# Mus musculus Rab15 Ras-related protein Rab-15 [Q8K386]

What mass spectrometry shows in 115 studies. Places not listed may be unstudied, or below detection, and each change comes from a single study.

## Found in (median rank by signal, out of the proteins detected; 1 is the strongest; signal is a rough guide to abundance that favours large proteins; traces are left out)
• paw skin | rank 81 of 6900 (2 studies, 72 to 90)
• astrocytes | rank 120 of 6200 (1 study)
• sciatic nerve | rank 150 of 6700 (2 studies, 130 to 180)
• nucleus accumbens | rank 140 of 3400 (2 studies, 74 to 210)
• lung adenocarcinoma cells | rank 190 of 5500 (1 study)
• midbrain | rank 200 of 5100 (1 study)
• calvaria | rank 200 of 4600 (1 study)
• epididymal white adipose tissue | rank 280 of 6700 (2 studies, 190 to 380)
• small intestine | rank 350 of 6900 (1 study)
• forearm bone | rank 380 of 6400 (1 study)
• pelvis | rank 400 of 6100 (1 study)
• femur | rank 410 of 6200 (1 study)
• glomeruli | rank 710 of 9700 (1 study)
• dorsal root ganglion | rank 790 of 8800 (2 studies, 120 to 1500)
• forebrain excitatory neurons | rank 750 of 4700 (1 study)
• somites | rank 1100 of 7500 (1 study)
• anterior presomitic mesoderm | rank 1100 of 7500 (1 study)
• cerebrospinal fluid | rank 600 of 2100 (2 studies, 440 to 760)
• posterior presomitic mesoderm | rank 1200 of 7400 (1 study)
• glomerulus | rank 1300 of 7200 (2 studies, 170 to 2500)
• dentate gyrus | rank 1100 of 3800 (2 studies, 560 to 1700)
• tendon | rank 1000 of 2300 (1 study)
• rod photoreceptors | rank 720 of 1100 (1 study)
• small intestine epithelium | rank 1900 of 4900 (1 study)
• cerebral cortex | rank 2200 of 6500 (8 studies, middle half 1700 to 2800)
• cortical GFP-negative cells | rank 1800 of 3900 (2 studies, 870 to 2800)
• striatum | rank 2300 of 5700 (7 studies, 140 to 4300)
• brain | rank 2400 of 6000 (27 studies, middle half 700 to 3300)
• prefrontal cortex | rank 2500 of 5600 (4 studies, 2400 to 3100)
• hippocampus | rank 2300 of 4800 (27 studies, middle half 1600 to 2900)
• cerebellum | rank 2800 of 6700 (4 studies, 230 to 4100)
• primary neurons | rank 3400 of 9200 (1 study)
• cortex | rank 2800 of 5400 (2 studies, 2700 to 2800)
• hypothalamus | rank 3100 of 6700 (4 studies, 200 to 4000)
• pancreatic islets | rank 3000 of 5900 (1 study)
• corpus callosum | rank 2800 of 5100 (2 studies)
• mixed forebrain culture | rank 2300 of 3300 (1 study)
• colon epithelium (Mus musculus with Citrobacter rodentium) | rank 3400 of 6300 (1 study)
• hippocampal neurons | rank 3800 of 8000 (1 study)
• cortical neurons | rank 3400 of 5900 (2 studies, 2000 to 4900)
• thalamus | rank 4200 of 8800 (1 study)
• colon epithelial cells | rank 4800 of 7700 (1 study)
• forebrain | rank 5200 of 7600 (1 study)

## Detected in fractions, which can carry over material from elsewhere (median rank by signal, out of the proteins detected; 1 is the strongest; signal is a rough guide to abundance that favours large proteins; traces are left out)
• striatum, synaptosomes | rank 100 of 7800 (1 study)
• brain microvessels, microvascular fragments | rank 1800 of 9100 (1 study)
• hippocampus, synaptosomes | rank 1800 of 8100 (1 study)
• cerebral cortex, synaptosomes | rank 1900 of 8100 (1 study)

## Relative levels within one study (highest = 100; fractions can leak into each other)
• brain 100, liver 15, kidney 13
• brain 100, liver 11, kidney 10
• dorsal spinal cord 100, paw skin 58, dorsal root ganglion 42, sciatic nerve 41
• striatum 100, frontal cortex 93, hippocampus 88, septum 88, down to cerebellum 46

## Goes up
• brain of C57BL/6J mice | 4 weeks vs 1 week of age | 2.1x (n=9)
• EpCAM+ colonic epithelial cells sorted from distal colon of C57BL/6 mice | CRM12 C. rodentium-attached cells (6 dpi) vs uninfected | 1.4x (n=3)
• kidney of C57BL/6J mice | 4 weeks vs 1 week of age | 1.6x (n=10)

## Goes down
• B cells purified from lymph nodes of adult C57BL/6 mice | anti-IgM + anti-CD40 (40 h) vs naive | 1.8x (n=3)
• B cells purified from lymph nodes of adult C57BL/6 mice | anti-IgM + anti-CD40 + IL-4 (40 h) vs naive | 2.3x (n=3)
• synaptic membrane fraction from striatum of mice | glutamatergic neuron-specific Fbxo7 knockout vs wild type | 1.8x (n=3)

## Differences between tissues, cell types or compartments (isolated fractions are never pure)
• Mus musculus | brain capillary fraction vs whole brain lysate | 3.4x lower (n=4)
• Mus musculus | isolated brain endothelial cells vs full brain tissue | quantified only in Full brain (n=4)
• Mus musculus | cerebellum vs frontal cortex | 2.1x lower (n=8)
• Mus musculus | dorsal spinal cord vs dorsal root ganglia | 2.4x higher (n=6)
• Mus musculus | kidney vs brain | 8x lower (n=2)
• Mus musculus | kidney vs brain | 10x lower (n=2)
• Mus musculus | liver vs brain | 6.6x lower (n=2)
• Mus musculus | liver vs brain | 8.9x lower (n=2)

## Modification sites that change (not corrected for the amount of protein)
• T72 phosphorylation (Q8K386): hippocampus of 4-week-old mice | TrkC D240A;D242A knock-in vs wild type | 1.6x higher (n=4)